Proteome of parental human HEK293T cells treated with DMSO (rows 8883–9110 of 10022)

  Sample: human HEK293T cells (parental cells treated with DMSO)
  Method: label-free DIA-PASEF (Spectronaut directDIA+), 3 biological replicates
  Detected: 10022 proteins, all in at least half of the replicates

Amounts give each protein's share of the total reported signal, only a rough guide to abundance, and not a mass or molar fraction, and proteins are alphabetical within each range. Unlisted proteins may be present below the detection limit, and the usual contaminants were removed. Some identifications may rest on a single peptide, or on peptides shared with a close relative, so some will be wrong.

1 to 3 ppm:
Acyl-coenzyme A synthetase ACSM3, mitochondrial (ACSM3); Disintegrin and metalloproteinase domain-containing protein 11 (ADAM11); LIM domain-containing protein ajuba (AJUBA); A-kinase anchor protein 5 (AKAP5); Aldo-keto reductase family 1 member C2 (AKR1C2/AKR1C1); Ankyrin repeat and SAM domain-containing protein 3 (ANKS3); Apoptosis-resistant E3 ubiquitin protein ligase 1 (AREL1); Rho GTPase-activating protein 27 (ARHGAP27); ADP-ribosylation factor-like protein 4C (ARL4C); Sarcoplasmic/endoplasmic reticulum calcium ATPase regulator ARLN (ARLN); Arf-GAP with SH3 domain, ANK repeat and PH domain-containing protein 3 (ASAP3); ATP synthase subunit C lysine N-methyltransferase (ATPSCKMT); Protein BEX3 (BEX3); Break repair meiotic recombinase recruitment factor 1 (BRME1); Protein BTG3 (BTG3); UPF0561 protein C2orf68 (C2orf68); UPF0669 protein C6orf120 (C6orf120); Voltage-dependent L-type calcium channel subunit beta-3 (CACNB3); Caspase recruitment domain-containing protein 8 (CARD8); Coiled-coil domain-containing protein 102B (CCDC102B); C-C chemokine receptor type 1 (CCR1); Cell division cycle-associated protein 4 (CDCA4).
Centrosomal protein of 104 kDa (CEP104); Ceramide kinase (CERK); Cocaine esterase (CES2); Cartilage intermediate layer protein 2 (CILP2); Nuclear envelope phosphatase-regulatory subunit 1 (CNEP1R1); Ciliary neurotrophic factor receptor subunit alpha (CNTFR); Centriolin (CNTRL); Centrobin (CNTROB); Cochlin (COCH); Collagen alpha-1(XIII) chain (COL13A1); Collagen alpha-1(XXV) chain (COL25A1); Cytochrome c oxidase assembly protein COX14 (COX14); Protein disulfide isomerase CRELD1 (CRELD1); Cysteine-rich secretory protein LCCL domain-containing 1 (CRISPLD1); Lambda-crystallin homolog (CRYL1); Chondroitin sulfate proteoglycan 5 (CSPG5); Centriolar satellite-associated tubulin polyglutamylase complex regulator 1 (CSTPP1); Cancer/testis antigen family 45 member A6 (CT45A6/CT45A5/CT45A10/…); Di-N-acetylchitobiase (CTBS); Transmembrane ascorbate-dependent reductase CYB561 (CYB561); Cytochrome P450 27C1 (CYP27C1); GATOR1 complex protein DEPDC5 (DEPDC5).
Derlin-3 (DERL3); Integral membrane protein DGCR2/IDD (DGCR2); Polyprenol dehydrogenase (DHRSX); Dematin (DMTN); Zinc finger protein DPF3 (DPF3); Probable C-mannosyltransferase DPY19L4 (DPY19L4); Probable E3 ubiquitin-protein ligase DTX2 (DTX2); Transcription factor E2F7 (E2F7); ELL-associated factor 2 (EAF2); Pikachurin (EGFLAM); Eukaryotic translation initiation factor 4E-binding protein 2 (EIF4EBP2); taurus) similar to peptidoglycan recognition protein L (ENSEMBL:ENSBTAP00000016285); taurus) hypothetical protein (ENSEMBL:ENSBTAP00000025008); taurus) 55 kDa protein (ENSEMBL:ENSBTAP00000031360); Protein ENTREP3 (ENTREP3); Ephrin type-A receptor 8 (EPHA8); Coagulation factor X (F10); Proteinase-activated receptor 1 (F2R); Protein FAM13A (FAM13A); Protein FAM216A (FAM216A); Fas-activated serine/threonine kinase (FASTK); Protocadherin Fat 3 (FAT3).
Protocadherin Fat 4 (FAT4); Fibroblast growth factor receptor 2 (FGFR2); Friend leukemia integration 1 transcription factor (FLI1); Fibromodulin (FMOD); FERM domain-containing protein 5 (FRMD5); Protein fuzzy homolog (FUZ); GRB2-associated-binding protein 2 (GAB2); GA-binding protein subunit beta-2 (GABPB2); Polypeptide N-acetylgalactosaminyltransferase 6 (GALNT6); Growth arrest-specific protein 1 (GAS1); Endothelial transcription factor GATA-2 (GATA2); G kinase-anchoring protein 1 (GKAP1); Glutamate dehydrogenase 2, mitochondrial (GLUD2); G patch domain-containing protein 3 (GPATCH3); Glypican-2 (GPC2); Lysosomal cholesterol signaling protein (GPR155); Prosaposin receptor GPR37 (GPR37); Retinoic acid-induced protein 3 (GPRC5A); General transcription factor II-I repeat domain-containing protein 1 (GTF2IRD1); Probable E3 ubiquitin-protein ligase HECTD2 (HECTD2); Homeobox protein Hox-A1 (HOXA1); Homeobox protein Hox-D11 (HOXD11).
Hippocalcin-like protein 4 (HPCAL4); Hyaluronidase-2 (HYAL2); Interferon alpha/beta receptor 1 (IFNAR1); Insulin-like growth factor-binding protein 4 (IGFBP4); Interleukin-13 receptor subunit alpha-2 (IL13RA2); Iroquois-class homeodomain protein IRX-5 (IRX5); Integrin alpha-7 (ITGA7); Junctional adhesion molecule B (JAM2); Bifunctional peptidase and (3S)-lysyl hydroxylase JMJD7 (JMJD7); Calcium-activated potassium channel subunit beta-4 (KCNMB4); Uncharacterized protein KIAA0232 (KIAA0232); Uncharacterized protein KIAA1958 (KIAA1958); Kelch domain-containing protein 8B (KLHDC8B); Histone-lysine N-methyltransferase KMT5C (KMT5C); Phosphatidylcholine-sterol acyltransferase (LCAT); Leptin receptor gene-related protein (LEPROT); LIM homeobox transcription factor 1-beta (LMX1B); LYR motif-containing protein 1 (LYRM1); Melanoma-associated antigen E1 (MAGEE1); Protein MANBAL (MANBAL); Mitogen-activated protein kinase kinase kinase 15 (MAP3K15); Mitogen-activated protein kinase kinase kinase kinase 2 (MAP4K2).
Membrane-bound glycerophospholipid O-acyltransferase 1 (MBOAT1); Meiosis-specific coiled-coil domain-containing protein MEIOC (MEIOC); N(6)-adenine-specific methyltransferase METTL4 (METTL4); Malignant fibrous histiocytoma-amplified sequence 1 (MFHAS1); Alpha-1,3-mannosyl-glycoprotein 4-beta-N-acetylglucosaminyltransferase A (MGAT4A); Metallophosphoesterase MPPED2 (MPPED2); Methionine-R-sulfoxide reductase B1 (MSRB1); Hepatocyte growth factor-like protein (MST1); Transcription termination factor 1, mitochondrial (MTERF1); Peptide chain release factor 1, mitochondrial (MTRF1); Maturin (MTURN); Myoneurin (MYNN); Neuropilin and tolloid-like protein 2 (NETO2); NHL repeat-containing protein 3 (NHLRC3); Protein naked cuticle homolog 2 (NKD2); Neuroligin-1 (NLGN1); Serine/threonine-protein kinase NLK (NLK); Nucleolar protein 4-like (NOL4L); Nephrocystin-4 (NPHP4); Cytosolic 5'-nucleotidase 1A (NT5C1A); Uridine diphosphate glucose pyrophosphatase NUDT22 (NUDT22); Oxidative stress-responsive serine-rich protein 1 (OSER1).
PACRG-like protein (PACRGL); Protocadherin gamma-A11 (PCDHGA11/PCDHGA10); Procollagen C-endopeptidase enhancer 1 (PCOLCE); E3 ubiquitin-protein ligase pellino homolog 1 (PELI1); Phosphatidylethanolamine N-methyltransferase (PEMT); Peroxisomal membrane protein 11A (PEX11A); Phosphorylase b kinase gamma catalytic chain, skeletal muscle/heart isoform (PHKG1); Type 2 phosphatidylinositol 4,5-bisphosphate 4-phosphatase (PIP4P2); Pleckstrin homology domain-containing family M member 3 (PLEKHM3); Pleckstrin homology domain-containing family O member 1 (PLEKHO1); Serine/threonine-protein kinase PLK4 (PLK4); Phospholipid phosphatase 5 (PLPP5); Protein PMS2CL (PMS2CL); Peroxisome proliferator-activated receptor gamma coactivator 1-beta (PPARGC1B); Protein phosphatase 1J (PPM1J); Protein phosphatase 1 regulatory subunit 15B (PPP1R15B); PR domain zinc finger protein 4 (PRDM4); Vitamin K-dependent protein S (PROS1); Receptor-type tyrosine-protein phosphatase mu (PTPRM); Parvalbumin alpha (PVALB); Ribokinase (RBKS); Calcipressin-3 (RCAN3).
Reticulocalbin-3 (RCN3); RING finger protein 150 (RNF150); RING finger protein 228 (RNF228); Retrotransposon Gag-like protein 8A (RTL8A); Run domain Beclin-1-interacting and cysteine-rich domain-containing protein (RUBCN); RUN domain-containing protein 3B (RUNDC3B); Protein CBFA2T1 (RUNX1T1); Sphingosine 1-phosphate receptor 2 (S1PR2); E3 ubiquitin-protein ligase SH3RF3 (SH3RF3); Sodium/bile acid cotransporter 7 (SLC10A7); Solute carrier family 22 member 23 (SLC22A23); Solute carrier family 25 member 35 (SLC25A35); Sodium-independent sulfate anion transporter (SLC26A11); Long-chain fatty acid transport protein 6 (SLC27A6); Solute carrier family 2, facilitated glucose transporter member 4 (SLC2A4); Solute carrier family 35 member F5 (SLC35F5); Zinc transporter ZIP9 (SLC39A9); Sodium- and chloride-dependent taurine transporter (SLC6A6); Cationic amino acid transporter 3 (SLC7A3); Sodium/hydrogen exchanger 9B2 (SLC9B2); Sphingomyelin phosphodiesterase 2 (SMPD2); Clathrin coat assembly protein AP180 (SNAP91).
snRNA-activating protein complex subunit 5 (SNAPC5); U11/U12 small nuclear ribonucleoprotein 25 kDa protein (SNRNP25); Sorting nexin-16 (SNX16); Spermatogenesis-associated protein 7 (SPATA7); Alpha-N-acetyl-neuraminyl-2,3-beta-galactosyl-1,3-N-acetyl-galactosaminide alpha-2,6-sialyltransferase (ST6GALNAC4); StAR-related lipid transfer protein 5 (STARD5); Stimulator of interferon genes protein (STING1); Sulfotransferase 2A1 (SULT2A1); TBC1 domain family member 30 (TBC1D30); Tissue factor pathway inhibitor (TFPI); Transmembrane and coiled-coil domain-containing protein 4 (TMCO4); Transmembrane and coiled-coil domain-containing protein 6 (TMCO6); Transmembrane protein 141 (TMEM141); Transmembrane protein 143 (TMEM143); Transmembrane protein 218 (TMEM218); Transmembrane protein 69 (TMEM69); Tumor necrosis factor receptor superfamily member 11A (TNFRSF11A); Tumor necrosis factor receptor superfamily member 1A (TNFRSF1A); Protein Tob2 (TOB2); Thiamine pyrophosphokinase 1 (TPK1); Tubulin polyglutamylase TTLL5 (TTLL5); Ubiquitin-associated and SH3 domain-containing protein B (UBASH3B).
Ufm1-specific protease 1 (UFSP1); Ubiquitin carboxyl-terminal hydrolase 2 (USP2); Ubiquitin carboxyl-terminal hydrolase 31 (USP31); Ubiquitin carboxyl-terminal hydrolase 40 (USP40); SUMO-specific isopeptidase USPL1 (USPL1); UV-stimulated scaffold protein A (UVSSA); Vitamin D3 receptor (VDR); Vacuolar protein sorting-associated protein 37C (VPS37C); Protein WWC2 (WWC2); Palmitoyltransferase ZDHHC12 (ZDHHC12); Palmitoyltransferase ZDHHC21 (ZDHHC21); Zinc finger protein 30 homolog (ZFP30); Zinc finger protein 101 (ZNF101); Zinc finger protein 107 (ZNF107); Zinc finger protein 14 (ZNF14); Zinc finger protein 174 (ZNF174); Zinc finger protein 212 (ZNF212); Zinc finger protein 219 (ZNF219); Zinc finger protein 519 (ZNF519); Zinc finger protein 57 (ZNF57); Zinc finger protein 615 (ZNF615); Zinc finger protein 623 (ZNF623).
Zinc finger protein 627 (ZNF627); Zinc finger protein 649 (ZNF649); Zinc finger protein 66 (ZNF66); Zinc finger protein 688 (ZNF688); Zinc finger protein 776 (ZNF776); Zinc finger protein 823 (ZNF823); E3 ubiquitin-protein ligase ZNRF3 (ZNRF3); Zinc finger SWIM domain-containing protein 1 (ZSWIM1).